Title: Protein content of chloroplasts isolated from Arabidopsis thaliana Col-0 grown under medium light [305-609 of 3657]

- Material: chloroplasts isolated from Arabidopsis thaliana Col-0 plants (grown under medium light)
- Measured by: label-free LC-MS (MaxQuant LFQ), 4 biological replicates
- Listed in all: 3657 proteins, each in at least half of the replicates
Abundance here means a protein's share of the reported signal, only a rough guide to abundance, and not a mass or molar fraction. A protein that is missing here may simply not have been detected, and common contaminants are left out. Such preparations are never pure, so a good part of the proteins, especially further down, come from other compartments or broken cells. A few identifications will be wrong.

- Sec-independent protein translocase protein TATA, chloroplastic (TATA) [0.05%, usual location: plastid and chloroplast]
- Large ribosomal subunit protein uL23y (RPL23AB/RPL23AA) [0.049%]
- Probable zinc metalloprotease EGY2, chloroplastic (EGY2) [0.049%, usual location: plastid and chloroplast]
- Early nodulin-like protein 2 (ENODL2) [0.049%, usual location: cell membrane]
- Photosystem I chlorophyll a/b-binding protein 6, chloroplastic (LHCA6) [0.049%, usual location: plastid and chloroplast]
- NADH dehydrogenase [ubiquinone] 1 alpha subcomplex subunit 9, mitochondrial (At2g20360) [0.048%, usual location: mitochondrion]
- Temperature-induced lipocalin-1 (TIL) [0.048%, usual location: cell membrane and cytoplasm]
- Nuclear transport factor 2A (NTF2A) [0.047%, usual location: cytoplasm and nucleus]
- ADP-ribosylation factor 1 (ARF1) [0.047%, usual location: Golgi and endosome]
- Dolichyl-diphosphooligosaccharide--protein glycosyltransferase 48 kDa subunit (OST48) [0.047%, usual location: endoplasmic reticulum]
- Protein TIC 214 (TIC214) [0.047%, usual location: plastid and chloroplast]
- Ribonuclease TUDOR 1 (TSN1) [0.047%, usual location: cytoplasm and cytoplasmic granule]
- Large ribosomal subunit protein eL34y (RPL34B) [0.047%]
- Large ribosomal subunit protein eL24y (RPL24B/RPL24A) [0.047%, usual location: cytoplasm and nucleus]
- Glyceraldehyde-3-phosphate dehydrogenase GAPA2, chloroplastic (GAPA2) [0.047%, usual location: plastid and chloroplast]
- Serine/threonine-protein kinase STN8, chloroplastic (STN8) [0.047%, usual location: plastid and chloroplast]
- Large ribosomal subunit protein uL16c (rpl16) [0.046%, usual location: plastid and chloroplast]
- 26S proteasome non-ATPase regulatory subunit 4 homolog (RPN10) [0.046%]
- Small ribosomal subunit protein eS25y (RPS25B) [0.046%]
- Dolichyl-diphosphooligosaccharide--protein glycosyltransferase subunit DAD1 (DAD1) [0.046%, usual location: endoplasmic reticulum]
- NAD(P)H-quinone oxidoreductase subunit H, chloroplastic (ndhH) [0.046%, usual location: plastid and chloroplast]
- Large ribosomal subunit protein eL21z/eL21y (RPL21A/RPL21E) [0.046%]
- Protein disulfide-isomerase like 2-1 (PDIL2-1) [0.045%, usual location: endoplasmic reticulum]
- Small ribosomal subunit protein bS18c (rps18) [0.045%, usual location: plastid and chloroplast]
- Small ribosomal subunit protein eS12z (RPS12A) [0.045%]
- Adenylyl-sulfate kinase 1, chloroplastic (APK1) [0.045%, usual location: plastid and chloroplast]
- Beta carbonic anhydrase 4 (BCA4) [0.045%, usual location: cell membrane]
- Large ribosomal subunit protein uL4c (RPL4) [0.045%, usual location: plastid and chloroplast]
- Elongation factor G, chloroplastic (CPEFG) [0.045%, usual location: plastid and chloroplast]
- Dolichyl-diphosphooligosaccharide--protein glycosyltransferase subunit 2 (RPN2) [0.045%, usual location: endoplasmic reticulum]
- Non-specific lipid-transfer protein 1 (LTP1) [0.045%, usual location: secreted and cell wall]
- Protein SUPPRESSOR OF QUENCHING 1, chloroplastic (SOQ1) [0.045%, usual location: plastid and chloroplast]
- Protoporphyrinogen oxidase 1, chloroplastic (PPOX1) [0.045%, usual location: plastid and chloroplast]
- Photosystem I assembly protein Ycf4 (ycf4) [0.044%, usual location: plastid and chloroplast]
- Pyruvate dehydrogenase E1 component subunit beta-1, mitochondrial (PDH2) [0.044%, usual location: mitochondrion]
- V-type proton ATPase subunit D (VHA-D) [0.044%, usual location: vacuole]
- Protein CLMP1 (CLMP1) [0.044%, usual location: cytoplasm]
- 14-3-3-like protein G-BOX factor 14 lambda (GRF6) [0.044%, usual location: nucleus and cell membrane]
- Inner membrane protein ALBINO3, chloroplastic (ALB3) [0.044%, usual location: plastid and chloroplast]
- Isocitrate dehydrogenase [NAD] catalytic subunit 5, mitochondrial (IDH5) [0.044%, usual location: mitochondrion]
- Beta-adaptin-like protein B (BETAB-AD) [0.043%, usual location: Golgi and cytoplasmic vesicle]
- K(+) efflux antiporter 1, chloroplastic (KEA1) [0.043%, usual location: plastid and chloroplast]
- Tetratricopeptide repeat (TPR)-like superfamily protein (AT1G78915) [0.043%]
- Aconitate hydratase 3, mitochondrial (ACO3) [0.043%, usual location: mitochondrion and cytoplasm]
- Protein LOW PSII ACCUMULATION 1, chloroplastic (LPA1) [0.043%, usual location: plastid and chloroplast]
- Zeaxanthin epoxidase, chloroplastic (ZEP) [0.043%, usual location: plastid and chloroplast]
- Magnesium-chelatase subunit ChlH, chloroplastic (CHLH) [0.043%, usual location: plastid and chloroplast]
- Calreticulin-1 (CRT1) [0.043%, usual location: endoplasmic reticulum]
- Peptidyl-prolyl cis-trans isomerase CYP26-2, chloroplastic (CYP26-2) [0.043%, usual location: plastid and chloroplast]
- ATPase GET3B (GET3B) [0.042%, usual location: plastid and chloroplast]
- Protein phosphatase 2C 57 (PPH1) [0.042%, usual location: membrane and plastid]
- Eukaryotic translation initiation factor 3 subunit F (TIF3F1) [0.042%, usual location: cytoplasm]
- Myrosinase 2 (TGG2) [0.042%]
- 14-3-3-like protein GF14 omega (GRF2) [0.042%, usual location: nucleus and cytoplasm]
- Large ribosomal subunit protein bL27c (RPL27) [0.042%, usual location: plastid and chloroplast]
- RGG repeats nuclear RNA binding protein B (RGGB) [0.042%, usual location: nucleus and cytoplasm]
- Protein TIC 55, chloroplastic (TIC55) [0.042%, usual location: plastid and chloroplast]
- inner membrane localized protein (AT1G42960) [0.042%]
- Formate dehydrogenase, chloroplastic/mitochondrial (FDH1) [0.042%, usual location: mitochondrion and plastid]
- Heterodimeric geranylgeranyl pyrophosphate synthase large subunit 1, chloroplastic (GGPPS1) [0.042%, usual location: plastid and chloroplast]
- Basic transcription factor 3 (BTF3) [0.042%]
- Patellin-1 (PATL1) [0.041%, usual location: membrane and cytoplasm]
- Mitochondrial outer membrane protein porin 1 (VDAC1) [0.041%, usual location: mitochondrion]
- Guanosine nucleotide diphosphate dissociation inhibitor 1 (GDI1) [0.041%]
- Protein TIC110, chloroplastic (TIC110) [0.041%, usual location: plastid and chloroplast]
- Calmodulin-7 (CAM7) [0.041%, usual location: cell membrane and nucleus]
- NADH dehydrogenase [ubiquinone] iron-sulfur protein 1, mitochondrial (EMB1467) [0.041%, usual location: mitochondrion]
- Long chain acyl-CoA synthetase 4 (LACS4) [0.041%]
- Photosynthetic NDH subunit of lumenal location 3, chloroplastic (PNSL3) [0.041%, usual location: plastid and chloroplast]
- Rhodanese-like domain-containing protein 10 (STR10) [0.041%, usual location: membrane]
- Probable NADH dehydrogenase [ubiquinone] 1 alpha subcomplex subunit 5, mitochondrial (At5g52840) [0.041%, usual location: mitochondrion]
- 14-3-3-like protein GF14 chi (GRF1) [0.04%, usual location: nucleus and cytoplasm]
- transmembrane protein (AT3G23450) [0.04%, seen in 3 of 4]
- HAD superfamily%2C subfamily IIIB acid phosphatase (AT1G04040) [0.04%]
- Cell division control protein 48 homolog A (CDC48A/CDC48E) [0.04%, usual location: nucleus and cytoplasm]
- Plastid-lipid-associated protein 6, chloroplastic (PAP6) [0.04%, usual location: plastid and chloroplast]
- Pyruvate dehydrogenase E1 component subunit alpha-1, mitochondrial (E1 ALPHA) [0.04%, usual location: mitochondrion]
- Protein POST-ILLUMINATION CHLOROPHYLL FLUORESCENCE INCREASE, chloroplastic (PIFI) [0.04%, usual location: plastid and chloroplast]
- Protein FLUORESCENT IN BLUE LIGHT, chloroplastic (FLU) [0.039%, usual location: plastid and chloroplast]
- Large ribosomal subunit protein uL11y (RPL12B) [0.039%]
- Cyclase-associated protein 1 (CAP1) [0.039%]
- Small ribosomal subunit protein uS7z (RPS5A) [0.039%]
- (thale cress) hypothetical protein (AT5G24165) [0.039%]
- Large ribosomal subunit protein uL5c (RPL5) [0.039%, usual location: plastid and chloroplast]
- NADH dehydrogenase [ubiquinone] iron-sulfur protein 4, mitochondrial (FRO1) [0.039%, usual location: mitochondrion]
- early endosome antigen (At2g32240) [0.038%]
- Large ribosomal subunit protein uL22y (RPL17B) [0.038%]
- Protein TOC75-3, chloroplastic (TOC75-3) [0.038%, usual location: plastid and chloroplast]
- L-Aspartase-like family protein (AT4G18440) [0.038%]
- Heat shock 70 kDa protein 9, mitochondrial (HSP70-9) [0.038%, usual location: mitochondrion and cytoplasm]
- Peptidyl-prolyl cis-trans isomerase FKBP16-3, chloroplastic (FKBP16-3) [0.038%, usual location: plastid and chloroplast]
- Proton pump-interactor 1 (PPI1) [0.038%, usual location: cell membrane and endoplasmic reticulum]
- embryo defective 2734 (AT5G19820.1) [0.038%]
- Large ribosomal subunit protein uL1z (RPL10AA) [0.038%]
- Protein TIC 21, chloroplastic (TIC21) [0.038%, usual location: plastid and chloroplast]
- Long chain acyl-CoA synthetase 8 (LACS8) [0.038%]
- Argininosuccinate synthase, chloroplastic (At4g24830) [0.038%, usual location: plastid and chloroplast]
- Chaperone protein dnaJ 3 (ATJ3) [0.038%, usual location: membrane]
- Aldehyde dehydrogenase family 2 member B4, mitochondrial (ALDH2B4) [0.037%, usual location: mitochondrion]
- Dehydrin ERD14 (ERD14) [0.037%]
- Pectinesterase/pectinesterase inhibitor 3 (PME3) [0.037%, usual location: secreted and extracellular space]
- Small ribosomal subunit protein bS16cy (RPS16-1) [0.037%, usual location: plastid and chloroplast]
- 14-3-3-like protein GF14 psi (GRF3) [0.037%, usual location: cytoplasm and nucleus]
- Large ribosomal subunit protein uL4y (RPL4D) [0.037%]
- 2-oxoglutarate dehydrogenase%2C E1 component (AT3G55410) [0.037%]
- Rubredoxin-like superfamily protein (AT5G51010) [0.037%]
- Protein RETICULATA-RELATED 4, chloroplastic (RER4) [0.037%, usual location: plastid and chloroplast]
- Serine protease SPPA, chloroplastic (SPPA) [0.037%, usual location: plastid and chloroplast]
- DNA J protein A7 (AT1G80030) [0.037%]
- Importin subunit beta-1 (KPNB1) [0.037%, usual location: cytoplasm and nucleus]
- Adenosylhomocysteinase 1 (SAHH1) [0.036%]
- Small ribosomal subunit protein uS3y (RPS3B) [0.036%]
- Large ribosomal subunit protein cL37 (PSRP5) [0.036%, usual location: plastid and chloroplast]
- Protein FATTY ACID EXPORT 1, chloroplastic (FAX1) [0.036%, usual location: plastid and chloroplast]
- Small ribosomal subunit protein uS2c (rps2) [0.036%, usual location: plastid and chloroplast]
- NAD(P)H-quinone oxidoreductase subunit K, chloroplastic (ndhK) [0.036%, usual location: plastid and chloroplast]
- Malate dehydrogenase [NADP], chloroplastic (At5g58330) [0.036%, usual location: plastid and chloroplast]
- catalytics (AT5G11560) [0.036%]
- Dicarboxylate transporter 1, chloroplastic (DIT1) [0.036%, usual location: plastid and chloroplast]
- Large ribosomal subunit protein uL30x (RPL7C) [0.036%]
- Chaperonin CPN60-like 1, mitochondrial (At2g33210) [0.035%, usual location: mitochondrion]
- NADH dehydrogenase [ubiquinone] 1 beta subcomplex subunit 7 (At2g02050) [0.035%, usual location: mitochondrion]
- neoAT3G11630.11 [0.035%]
- Mitochondrial import receptor subunit TOM5 homolog (TOM5) [0.035%, usual location: mitochondrion]
- Chlorophyll a-b binding protein 2.2, chloroplastic (LHCB2.2/LHCB2.1) [0.035%, usual location: plastid and chloroplast]
- plasma membrane fusion protein (AT5G42765) [0.035%]
- Protease Do-like 1, chloroplastic (DEGP1) [0.034%, usual location: plastid and chloroplast]
- DEAD-box ATP-dependent RNA helicase 3, chloroplastic (RH3) [0.034%, usual location: plastid and chloroplast]
- HAD superfamily%2C subfamily IIIB acid phosphatase (neoAT5G44020.11) [0.034%]
- Large ribosomal subunit protein eL20y (RPL18AB/RPL18AD/RPL18A1) [0.034%]
- Histone deacetylase HDT1 (HDT1) [0.034%, usual location: nucleus and nucleolus]
- PsbP domain-containing protein 5, chloroplastic (PPD5) [0.034%, usual location: plastid and chloroplast]
- Large ribosomal subunit protein bL31c (RPL31) [0.034%, usual location: plastid and chloroplast]
- Mediator of RNA polymerase II transcription subunit 14 (MED14) [0.034%, usual location: nucleus]
- Ras-related small GTP-binding family protein (AT5G59840.1) [0.034%]
- Protein disulfide isomerase-like 1-2 (PDIL1-2) [0.034%, usual location: endoplasmic reticulum]
- Sucrase/ferredoxin-like family protein (AT3G27570) [0.034%]
- 26S proteasome non-ATPase regulatory subunit 7 homolog A (RPN8A/RPN8B) [0.034%]
- T-complex protein 11 (AT1G22930) [0.034%]
- Chaperonin 60 subunit alpha 1, chloroplastic (CPN60A1) [0.034%, usual location: plastid and chloroplast]
- neoAT5G54270.11 [0.034%]
- Fasciclin-like arabinogalactan protein 8 (FLA8) [0.034%, usual location: cell membrane]
- 26S proteasome regulatory subunit 10B homolog A (RPT4A) [0.034%, usual location: cytoplasm and nucleus]
- NAD(P)H-quinone oxidoreductase subunit N, chloroplastic (ndhN) [0.034%, usual location: plastid and chloroplast]
- NADH dehydrogenase [ubiquinone] iron-sulfur protein 3 (NAD9) [0.034%, usual location: mitochondrion]
- Protein CROWDED NUCLEI 3 (CRWN3) [0.034%, usual location: nucleus and nucleoplasm]
- Protein TIC 40, chloroplastic (TIC40) [0.034%, usual location: plastid and chloroplast]
- Thiamine thiazole synthase, chloroplastic (THI1) [0.034%, usual location: plastid and chloroplast]
- Thioredoxin-like protein HCF164, chloroplastic (HCF164) [0.033%, usual location: plastid and chloroplast]
- furry (AT5G08060.1) [0.033%]
- Probable plastid-lipid-associated protein 2, chloroplastic (PAP2) [0.033%, usual location: plastid and chloroplast]
- Large ribosomal subunit protein eL36x (RPL36C) [0.033%]
- GDP-mannose 3,5-epimerase (At5g28840) [0.033%]
- Cytosolic sulfotransferase 18 (SOT18) [0.033%, usual location: cytoplasm]
- RNA-binding (RRM/RBD/RNP motifs) family protein (AT4G17720.1) [0.033%]
- Protein FATTY ACID EXPORT 3, chloroplastic (FAX3) [0.033%, usual location: plastid and chloroplast]
- Thioredoxin H3 (TRX3) [0.033%, usual location: cytoplasm]
- NADH dehydrogenase [ubiquinone] 1 alpha subcomplex subunit 8-B (At5g18800) [0.033%, usual location: mitochondrion]
- Peptidyl-prolyl cis-trans isomerase FKBP19, chloroplastic (FKBP19) [0.033%, usual location: plastid and chloroplast]
- Heat shock 70 kDa protein 10, mitochondrial (HSP70-10) [0.033%, usual location: mitochondrion]
- Peroxisomal membrane protein PEX14 (PEX14) [0.033%, usual location: peroxisome]
- Large ribosomal subunit protein uL18c (RPL18) [0.033%, usual location: plastid and chloroplast]
- Germin-like protein subfamily 3 member 1 (GLP1) [0.033%, usual location: secreted and extracellular space]
- Ankyrin repeat domain-containing protein 2A (AKR2A) [0.032%, usual location: cytoplasm and nucleus]
- Small ribosomal subunit protein uS9c (RPS9) [0.032%, usual location: plastid and chloroplast]
- Peroxiredoxin-2F, mitochondrial (PRXIIF) [0.032%, usual location: mitochondrion]
- Large ribosomal subunit protein uL24c (RPL24) [0.032%, usual location: plastid and chloroplast]
- Small ribosomal subunit protein uS13z/uS13y/uS13x (RPS18A) [0.032%, usual location: cytoplasm]
- Defective Accumulation of Cytochrome b6/f complex (AT3G17930) [0.032%]
- Signal recognition particle subunit SRP54, chloroplastic (FFC) [0.032%, usual location: plastid and chloroplast]
- Large ribosomal subunit protein uL5y/uL5x/uL5w (RPL11B/RPL11A) [0.032%, usual location: nucleus and cytoplasm]
- Cytochrome c oxidase subunit 5b-1, mitochondrial (COX5B-1) [0.032%, usual location: mitochondrion]
- Granule-bound starch synthase 1, chloroplastic/amyloplastic (GBSS1) [0.032%, usual location: plastid and chloroplast]
- Eukaryotic translation initiation factor 3 subunit A (TIF3A1) [0.032%, usual location: cytoplasm]
- Coatomer subunit gamma (At4g34450) [0.032%, usual location: cytoplasm and Golgi]
- Alpha-glucan water dikinase 1, chloroplastic (GWD1) [0.032%, usual location: plastid and chloroplast]
- Uncharacterized protein At4g28440 (At4g28440) [0.032%]
- Monothiol glutaredoxin-S14, chloroplastic (GRXS14) [0.032%, usual location: plastid and chloroplast]
- Thioredoxin M4, chloroplastic (At3g15360) [0.032%, usual location: plastid and chloroplast]
- Eukaryotic initiation factor 4A-2 (TIF4A-2) [0.031%, usual location: cytoplasm]
- Cysteine proteinase inhibitor 4 (CYS4) [0.031%, usual location: secreted]
- Aha1 domain-containing protein (AT3G12050) [0.031%]
- pleckstrin homology (PH) domain-containing protein (AT4G17140.1) [0.031%]
- Membrane-associated protein VIPP1, chloroplastic (VIPP1) [0.031%, usual location: plastid and chloroplast]
- Coatomer subunit beta-1 (At4g31480/At4g31490) [0.031%, usual location: cytoplasm and Golgi]
- Large ribosomal subunit protein P2z (RPP2A) [0.031%]
- Malate dehydrogenase, chloroplastic (At3g47520) [0.031%, usual location: plastid and chloroplast]
- Photosynthetic NDH subunit of lumenal location 2, chloroplastic (PNSL2) [0.031%, usual location: plastid and chloroplast]
- dimethylallyl%2C adenosine tRNA methylthiotransferase (AT1G62780) [0.031%]
- Glutathione S-transferase U20 (GSTU20) [0.031%, usual location: nucleus and cytoplasm]
- Mitochondrial import receptor subunit TOM40-1 (TOM40-1) [0.031%, usual location: mitochondrion]
- Nodulin-related protein 2 (At1g13930) [0.031%]
- Probable plastid-lipid-associated protein 13, chloroplastic (PAP13) [0.031%, usual location: plastid and chloroplast]
- ribosomal RNA small subunit methyltransferase J (neoAT5G08540.11) [0.031%]
- Histone H2B.1 (At1g07790/At2g37470) [0.031%, usual location: nucleus and chromosome]
- Small ribosomal subunit protein eS6y (RPS6B) [0.03%]
- Cysteine proteinase RD21A (RD21A) [0.03%, usual location: vacuole and Golgi]
- Dihydrolipoyllysine-residue acetyltransferase component 2 of pyruvate dehydrogenase complex, mitochondrial (At3g13930) [0.03%, usual location: mitochondrion]
- PsbP domain-containing protein 3, chloroplastic (PPD3) [0.03%, usual location: plastid and chloroplast]
- Large ribosomal subunit protein eL15y (RPL15B/RPL15A) [0.03%]
- Large ribosomal subunit protein uL2cz/uL2cy (rpl2-A) [0.03%, usual location: plastid and chloroplast]
- Small ribosomal subunit protein eS28z/eS28y (RPS28A) [0.03%, seen in 2 of 4]
- ATP synthase subunit a, chloroplastic (atpI) [0.03%, usual location: plastid and chloroplast]
- Uncharacterized protein At1g32220, chloroplastic (At1g32220) [0.03%, usual location: plastid and chloroplast]
- U-box domain-containing protein 13 (PUB13) [0.03%, usual location: nucleus and cytoplasm]
- Peptidyl-prolyl cis-trans isomerase FKBP62 (FKBP62) [0.03%, usual location: cytoplasm and nucleus]
- Proteasome component (PCI) domain protein (AT3G02200) [0.03%]
- Apoptosis inhibitory protein 5 (API5) (AT2G34040) [0.03%]
- Photosynthetic NDH subunit of lumenal location 1, chloroplastic (PNSL1) [0.03%, usual location: plastid and chloroplast]
- Protein LPA2 (LPA2) [0.03%, usual location: plastid and chloroplast]
- Cytochrome c oxidase subunit 2 (COX2) [0.03%, usual location: mitochondrion]
- Heat shock 70 kDa protein 3 (HSP70-3) [0.03%, usual location: cytoplasm and nucleus]
- RGG repeats nuclear RNA binding protein A (RGGA) [0.03%, usual location: cytoplasm and perinuclear region]
- Methylmalonate-semialdehyde dehydrogenase [acylating], mitochondrial (ALDH6B2) [0.03%, usual location: mitochondrion]
- Lectin-like protein (LLP) [0.03%, usual location: secreted and extracellular space]
- Protein translocase subunit SECA1, chloroplastic (SECA1) [0.029%, usual location: plastid and chloroplast]
- Translocase of chloroplast 159, chloroplastic (TOC159) [0.029%, usual location: plastid and chloroplast]
- Phosphoglucan, water dikinase, chloroplastic (GWD3) [0.029%, usual location: plastid and chloroplast]
- neoAT1G06690.11 [0.029%]
- Peptidyl-prolyl cis-trans isomerase CYP20-1 (CYP20-1) [0.029%, usual location: endoplasmic reticulum and secreted]
- isopentenyl-diphosphate delta-isomerase (AT5G55610) [0.029%]
- transmembrane protein (neoAT3G56010.11) [0.029%]
- Auxin transport protein BIG (BIG) [0.029%, usual location: membrane]
- Synaptotagmin-1 (SYT1) [0.029%, usual location: cell membrane and endosome membrane]
- DEAD-box ATP-dependent RNA helicase 37 (RH37) [0.029%]
- Ras-related protein RABH1b (RABH1B) [0.029%, usual location: Golgi and cytoplasm]
- Small ribosomal subunit protein uS10c (RPS10) [0.029%, usual location: plastid and chloroplast]
- Stromal processing peptidase, chloroplastic (SPP) [0.029%, usual location: plastid and chloroplast]
- Dihydrolipoyllysine-residue acetyltransferase component 5 of pyruvate dehydrogenase complex, chloroplastic (EMB3003) [0.029%, usual location: plastid and chloroplast]
- Glycine-rich RNA-binding protein 5, mitochondrial (RBG5) [0.029%, seen in 3 of 4, usual location: mitochondrion]
- Phragmoplastin DRP1E (DRP1E) [0.029%, usual location: cytoplasm and cytoskeleton]
- Guanosine nucleotide diphosphate dissociation inhibitor 2 (GDI2) [0.029%]
- Peroxisomal and mitochondrial division factor 2 (PMD2) [0.029%, usual location: mitochondrion]
- ACT domain-containing protein ACR11 (ACR11) [0.029%, usual location: plastid and chloroplast]
- Small ribosomal subunit protein cS23z (At1g68590) [0.028%, usual location: plastid and chloroplast]
- Large ribosomal subunit protein uL29z (RPL35A) [0.028%]
- Protein AIG2 B (AIG2B) [0.028%]
- Coatomer subunit alpha-2 (At2g21390) [0.028%, usual location: cytoplasm and Golgi]
- Chloroplast envelope quinone oxidoreductase homolog (CEQORH) [0.028%, usual location: plastid and chloroplast]
- Protein REDUCED CHLOROPLAST COVERAGE 2 (REC2) [0.028%, usual location: nucleus and cytoplasm]
- alpha/beta-Hydrolases superfamily protein (AT1G52510) [0.028%]
- Pyridoxal reductase, chloroplastic (PLR1) [0.028%, usual location: plastid and chloroplast]
- PsbP domain-containing protein 1, chloroplastic (PPD1) [0.028%, usual location: plastid and chloroplast]
- Divinyl chlorophyllide a 8-vinyl-reductase, chloroplastic (DVR) [0.028%, usual location: plastid and chloroplast]
- 2-methyl-6-phytyl-1,4-hydroquinone methyltransferase, chloroplastic (VTE3) [0.028%, usual location: plastid and chloroplast]
- Transmembrane 9 superfamily member 3 (TMN3) [0.028%, usual location: endosome membrane and Golgi]
- Gamma carbonic anhydrase 3, mitochondrial (GAMMACA3) [0.028%, usual location: mitochondrion]
- Very-long-chain 3-oxoacyl-CoA reductase 1 (KCR1) [0.028%, usual location: endoplasmic reticulum]
- Glycolate oxidase 1 (GLO1) [0.028%, usual location: peroxisome]
- ARM repeat superfamily protein (AT3G62530) [0.028%]
- Isoleucine--tRNA ligase, chloroplastic/mitochondrial (OVA2) [0.028%, usual location: plastid and chloroplast]
- Mitochondrial ATP synthase subunit G protein (AT2G19680) [0.028%]
- Ras-related protein RABA1c (RABA1C) [0.028%, usual location: cell membrane]
- neoAT3G60750.21 [0.028%]
- plant/protein (AT3G61870) [0.028%]
- Polyadenylate-binding protein 8 (PAB8) [0.028%, usual location: cytoplasm and nucleus]
- Probable histone H2A.1 (At1g51060/RAT5/At4g27230) [0.028%, usual location: nucleus and chromosome]
- Translationally-controlled tumor protein 1 (TCTP1) [0.027%, usual location: cytoplasm and cytosol]
- transmembrane protein (AT3G15110) [0.027%]
- Glutamate--glyoxylate aminotransferase 1 (GGAT1) [0.027%, usual location: peroxisome]
- Light-harvesting complex-like protein OHP1, chloroplastic (OHP1) [0.027%, usual location: plastid and chloroplast]
- sn-2 acyl-lipid omega-3 desaturase (ferredoxin), chloroplastic (FAD7) [0.027%, usual location: plastid and chloroplast]
- Calreticulin-3 (CRT3) [0.027%, usual location: endoplasmic reticulum]
- Phragmoplastin DRP1A (DRP1A) [0.027%, usual location: cytoplasm and cytoskeleton]
- Aquaporin PIP2-1 (PIP2-1) [0.027%, usual location: cell membrane]
- Uncharacterized protein At3g61260 (At3g61260) [0.027%, usual location: cell membrane]
- Biotin carboxyl carrier protein of acetyl-CoA carboxylase 1, chloroplastic (BCCP1) [0.027%, usual location: plastid and chloroplast]
- Mitochondrial import receptor subunit TOM9-2 (TOM9-2) [0.027%, usual location: mitochondrion]
- Apyrase 2 (APY2) [0.027%, usual location: Golgi and membrane]
- Peptidyl-prolyl cis-trans isomerase CYP38, chloroplastic (CYP38) [0.027%, usual location: plastid and chloroplast]
- Phosphomevalonate kinase, peroxisomal (PMK) [0.027%, usual location: peroxisome]
- PHOTOSYSTEM II LIGHT HARVESTING COMPLEX GENE 1.5,photosystem II light harvesting complex gene B1B2 (AT2G34420.1) [0.027%]
- Large ribosomal subunit protein eL14y (RPL14B) [0.027%]
- Polyadenylate-binding protein 2 (PAB2) [0.027%, usual location: cytoplasm and nucleus]
- Reticulon-like protein B6 (RTNLB6) [0.027%, usual location: endoplasmic reticulum and cell membrane]
- Jacalin-related lectin 35 (JAL35) [0.027%]
- Acetyl-coenzyme A carboxylase carboxyl transferase subunit beta, chloroplastic (accD) [0.027%, usual location: plastid and chloroplast]
- Reticulon-like protein B1 (RTNLB1) [0.027%, usual location: endoplasmic reticulum and cell membrane]
- Protein ACTIVITY OF BC1 COMPLEX KINASE 1, chloroplastic (ABC1K1) [0.026%, usual location: plastid and chloroplast]
- Major facilitator superfamily protein (At4g27720.1) [0.026%]
- Ribosomal protein L7Ae/L30e/S12e/Gadd45 family protein (AT5G20160) [0.026%]
- haem-binding protein 2 (neoAT2G37970.11) [0.026%]
- Putative ion channel POLLUX-like 1 (At5g02940) [0.026%, usual location: membrane]
- Glutathione S-transferase F6 (GSTF6) [0.026%, usual location: cytoplasm and cytosol]
- Probable pectin methylesterase CGR2 (CGR2) [0.026%, usual location: Golgi]
- Small ribosomal subunit protein uS11y (RPS14B) [0.026%, usual location: cytoplasm]
- Nuclear transport factor 2 (NTF2) family protein with RNA binding (RRM-RBD-RNP motifs) domain-containing protein (AT1G69250) [0.026%]
- Heat shock 70 kDa protein 6, chloroplastic (HSP70-6) [0.026%, usual location: plastid and chloroplast]
- ozone-responsive stress-like protein (DUF1138) (AT1G01170) [0.026%]
- Membrane metalloprotease ARASP, chloroplastic (ARASP) [0.026%, usual location: plastid and chloroplast]
- GPI-anchored adhesin-like protein (AT5G23890) [0.026%]
- Cytochrome P450 83A1 (CYP83A1) [0.026%, usual location: endoplasmic reticulum]
- Nuclear transport factor 2B (NTF2B) [0.026%, usual location: cytoplasm and nucleus]
- Rho-N domain-containing protein 1, chloroplastic (RHON1) [0.026%, usual location: plastid and chloroplast]
- Large ribosomal subunit protein bL21c (RPL21) [0.026%, usual location: plastid and chloroplast]
- Small ribosomal subunit protein uS11c (rps11) [0.026%, usual location: plastid and chloroplast]
- Translation initiation factor IF-1, chloroplastic (At4g11175) [0.026%, usual location: plastid and chloroplast]
- Villin-2 (VLN2) [0.026%, usual location: cytoplasm and cytoskeleton]
- Ribulose bisphosphate carboxylase small subunit 1A, chloroplastic (RBCS-1A) [0.026%, usual location: plastid and chloroplast]
- NAD(P)-linked oxidoreductase superfamily protein (AT2G27680) [0.026%]
- elongation factor P (EF-P) family protein (AT3G08740) [0.026%]
- Protein transport protein SEC31 homolog B (SEC31B) [0.026%, usual location: Golgi and endoplasmic reticulum]
- Leucine--tRNA ligase, cytoplasmic (At1g09620) [0.026%, usual location: cytoplasm and cytosol]
- Uncharacterized protein At4g13200, chloroplastic (At4g13200) [0.025%, usual location: plastid and chloroplast]
- Dolichyl-diphosphooligosaccharide--protein glycosyltransferase subunit 1B (OST1B) [0.025%, usual location: endoplasmic reticulum]